Title: Tyw5, tRNA wybutosine-synthesizing protein 5 in Mus musculus [A2RSX7]

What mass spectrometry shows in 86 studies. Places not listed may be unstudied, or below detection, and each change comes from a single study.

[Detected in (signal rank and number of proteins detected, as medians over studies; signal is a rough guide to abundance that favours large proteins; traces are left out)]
• fetal liver HSPCs  rank 260 of 3800 (1 study)
• cancer-associated fibroblasts  rank 460 of 5500 (1 study)
• kidney tubules  rank 1900 of 5600 (1 study)
• lens fiber cells  rank 1400 of 2300 (1 study)
• cortex  rank 2400 of 6700 (1 study)
• round spermatids  rank 2900 of 7000 (1 study)
• activated CD4+ T cells  rank 2400 of 4800 (1 study)
• B16-F10 cells  rank 3000 of 7400 (1 study)
• retina  rank 3200 of 7500 (2 studies, 2600 to 3800)
• lung fibroblasts  rank 3200 of 7100 (1 study)
• subcutaneous adipose tissue  rank 3600 of 8700 (1 study)
• blood myeloid cells  rank 3000 of 6000 (1 study)
• BV-2 cells  rank 3300 of 7100 (2 studies, 3100 to 3500)
• brown adipose tissue  rank 3600 of 7900 (1 study)
• visceral adipose tissue  rank 3800 of 8700 (1 study)
• midbrain  rank 2900 of 5100 (1 study)
• pericytes  rank 3000 of 5000 (1 study)
• thoracic aorta  rank 3900 of 7900 (1 study)
• testis  rank 3700 of 7200 (4 studies, 3500 to 5400)
• B cells  rank 3800 of 7500 (1 study)
• prefrontal cortex  rank 3300 of 5600 (2 studies, 2500 to 4100)
• E0771 cells  rank 3500 of 6000 (1 study)
• striatum  rank 3200 of 5100 (1 study)
• glomeruli  rank 4500 of 9700 (1 study)
• cerebral cortex  rank 3900 of 7000 (3 studies, 3300 to 4100)
• spermatocytes  rank 4000 of 7000 (1 study)
• pluripotent stem cells  rank 4000 of 7000 (1 study)
• neural retina  rank 3500 of 5300 (1 study)
• CD4+ T cells  rank 4100 of 7200 (2 studies, 3400 to 4900)
• CD8+ T cells  rank 4300 of 6800 (5 studies, 4000 to 5400)
• T cells  rank 4500 of 7400 (1 study)
• hippocampus  rank 4300 of 6700 (5 studies, 2500 to 4600)
• lung  rank 4800 of 8300 (2 studies, 4600 to 5100)
• adipose tissue  rank 4300 of 6500 (1 study)
• spinal cord stem cell cultures  rank 4700 of 7700 (1 study)
• spermatogonia  rank 4600 of 7300 (1 study)
• NIH-3T3 cells  rank 4500 of 6800 (1 study)
• IMG microglial cells  rank 4800 of 7700 (2 studies, 4400 to 5200)
• thalamus  rank 5100 of 8800 (1 study)
• brain  rank 4700 of 7500 (6 studies, 3300 to 6100)
• Th2 cells  rank 4700 of 7200 (1 study)
• gonadal adipose tissue  rank 4400 of 6400 (1 study)
• hepatoma cells  rank 5200 of 8600 (1 study)
• forebrain  rank 4900 of 7600 (1 study)
• large intestine  rank 4800 of 7300 (1 study)
• kidney  rank 4800 of 7300 (4 studies, 4000 to 6200)
• ML-1 cells  rank 4700 of 7000 (1 study)
• embryonic stem cells  rank 4800 of 7200 (3 studies, 4600 to 5700)
• spleen  rank 5100 of 7600 (2 studies, 4600 to 5600)
• embryonic fibroblasts  rank 5400 of 8500 (4 studies, 4200 to 6000)
• lymph node T cells  rank 4900 of 7000 (1 study)
• activated B cells  rank 5200 of 7800 (2 studies, 4700 to 5600)
• stomach  rank 4900 of 7100 (1 study)
• liver  rank 5300 of 7900 (7 studies, 3400 to 6500)
• spinal cord macrophages  rank 5600 of 8400 (1 study)
• Hepa 1-6 cells  rank 5400 of 7800 (1 study)
• kidney glomerulus  rank 5900 of 8800 (1 study)

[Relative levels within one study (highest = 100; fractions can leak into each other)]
• BV-2 cells 100, microglia 25, cultured microglia 8

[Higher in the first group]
• livers of 5-week-old HyD-LIR flox/flox mice; hepatocyte-specific HyD-LIR-Venus expression (Alb-Cre) vs HyD-LIR flox/flox control without Cre: 1.5x
• cytoplasmic fraction of livers from 3-month-old C57BL/6 mice; hepatocyte-specific Atg7 knockout vs control: 2.9x

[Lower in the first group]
• mouse embryonic fibroblasts and early iPSC colonies during reprogramming with Yamanaka factors; CYLD-deficient vs wild-type, day 3 of reprogramming: quantified only in WT day 3 (n=3)
• cultured primary mouse mast cells; IL-4 vs untreated: 1.7x (n=4)
• cultured primary mouse mast cells; IgE and IL-4 vs untreated: 1.7x (n=4)
• cultured primary mouse mast cells; IgE and IL-33 vs untreated: 1.8x (n=4)
• cultured primary mouse mast cells; IL-4 and IL-33 vs untreated: 1.8x (n=4)
• cultured primary mouse mast cells; IgE, IL-4 and IL-33 vs untreated: 1.7x (n=4)
• oocyte-like cells (mini-oocytes) induced in culture from mouse embryonic stem cells vs fully grown oocytes collected from ovaries of mice; 4F mini-oocytes (day 21) vs in vivo fully grown oocytes: 2.9x (n=3)

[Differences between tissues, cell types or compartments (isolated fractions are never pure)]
• Mus musculus; kidney vs brain: 1.4x lower (n=2)
• Mus musculus; liver vs brain: 1.6x lower (n=2)